Streptococcus pneumoniae gatC (Aspartyl/glutamyl-tRNA(Asn/Gln) amidotransferase subunit C)

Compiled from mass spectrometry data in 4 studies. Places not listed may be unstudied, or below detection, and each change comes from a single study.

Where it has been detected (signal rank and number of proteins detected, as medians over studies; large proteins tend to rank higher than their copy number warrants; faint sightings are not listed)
  cultured cells  rank 510 of 1100 (4 studies, 390 to 800)

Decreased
  cultures of Streptococcus pneumoniae strain 180-2; RPMI with galactose vs serum: 1.6x (n=6)
  cultures of Streptococcus pneumoniae strain 4496; RPMI with glucose vs serum: 2x (n=6)
  cultures of Streptococcus pneumoniae strain 4496; RPMI with galactose vs serum: 2.1x (n=6)